**At1g75280 (Isoflavone reductase homolog P3), Arabidopsis thaliana**

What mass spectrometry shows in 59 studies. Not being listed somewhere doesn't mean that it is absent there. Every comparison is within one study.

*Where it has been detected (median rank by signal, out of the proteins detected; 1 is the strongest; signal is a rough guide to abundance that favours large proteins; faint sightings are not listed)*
dry seed — #410 of 2800 (1 study)
seed — #360 of 1400 (3 studies, 340 to 390)
seedling (Arabidopsis thaliana with Actinacidiphila cocklensis) — #490 of 2400 (1 study)
seedling (Arabidopsis thaliana with Actinacidiphila bryophytorum) — #520 of 2400 (1 study)
seedling — #920 of 4000 (19 studies, middle half 790 to 1200)
cultured cells — #940 of 3500 (3 studies, 400 to 1300)
shoot — #1100 of 4100 (6 studies, 300 to 2400)
leaf — #980 of 2800 (11 studies, middle half 660 to 1100)
root — #1500 of 5700 (6 studies, 600 to 3000)
leaf epidermis (Arabidopsis thaliana with Fusarium graminearum) — #1200 of 3600 (1 study)
rosette — #1200 of 3800 (3 studies, 720 to 3000)
whole plant — #1400 of 4600 (5 studies, 960 to 2900)
leaf epidermis — #1400 of 3700 (1 study)

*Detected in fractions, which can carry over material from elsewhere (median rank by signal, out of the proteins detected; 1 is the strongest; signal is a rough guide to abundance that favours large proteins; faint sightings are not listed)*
seed, polysomes — #260 of 5300 (1 study)
seed, monosomes — #320 of 6300 (1 study)
cell suspension culture, soluble fraction — #540 of 6000 (1 study)
hypocotyl, cytosol — #810 of 2900 (1 study)

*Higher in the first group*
Cvi-0 vs Col-0, imbibed seeds, monosomal fraction, in seeds of Arabidopsis thaliana accession Cvi-0 vs seeds of Arabidopsis thaliana accession Col-0: 4.4x (n=3)
Cvi-0 vs Col-0, imbibed seeds, polysomal fraction, in seeds of Arabidopsis thaliana accession Cvi-0 vs seeds of Arabidopsis thaliana accession Col-0: 2.3x (n=3)
150 mM NaCl for 2 days vs untreated, in Col-0, in seedlings of Arabidopsis thaliana Col-0: 3.5x (n=3)
150 mM NaCl for 2 days vs untreated, in bes1-D, in seedlings of Arabidopsis thaliana bes1-D mutant: 3.2x (n=3)
light-grown vs dark-grown, in Arabidopsis thaliana cell suspension cultures: 24x (n=4)
nitrogen starvation vs control with nitrogen, in atg5 knockout, in Arabidopsis thaliana plants: 1.7x (n=4)
nitrogen starvation vs control with nitrogen, in atg7 knockout, in Arabidopsis thaliana plants: 1.8x (n=4)

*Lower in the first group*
ciaf1-1 mutant vs wild type Col-0, in leaves of mature rosette of Arabidopsis thaliana: 1.3x (n=2)
pNHP1 line vs wild type, in leaves of 28-day-old Arabidopsis thaliana plants: 1.8x (n=3)
pNHP2 line vs wild type, in leaves of 28-day-old Arabidopsis thaliana plants: 2.1x (n=3)
10 mM KNO3 vs 1 mM KNO3, in Col-0 wild type, in roots of 11-day-old Arabidopsis thaliana seedlings: 1.7x (n=4)
10 mM KNO3 vs 1 mM KNO3, in anac mutant, in roots of 11-day-old Arabidopsis thaliana seedlings: 1.8x (n=3)
imbibed (48 h) vs freshly harvested seeds, polysomal fraction, in seeds of Arabidopsis thaliana accession Col-0: 5.8x (n=3)
var1-1 mutant vs wild type, under cold stress at 12 °C, in whole Arabidopsis thaliana plants: 2x (n=3)

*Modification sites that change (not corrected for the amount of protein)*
K101 ubiquitination (K-ε-GG) (P52577): dexamethasone (10 µM, 6 h, VND7 induction) vs mock, in VND7-VP16-GR line, in 10-day-old Arabidopsis thaliana seedlings: 7.9x higher (n=4)
K128 ubiquitination (K-ε-GG) (P52577): dexamethasone (10 µM, 6 h, VND7 induction) vs mock, in VND7-VP16-GR line, in 10-day-old Arabidopsis thaliana seedlings: 3.8x higher (n=4)
K193 ubiquitination (K-ε-GG) (P52577): dexamethasone (10 µM, 6 h, VND7 induction) vs mock, in VND7-VP16-GR line, in 10-day-old Arabidopsis thaliana seedlings: quantified only in VND7 DEX (n=4)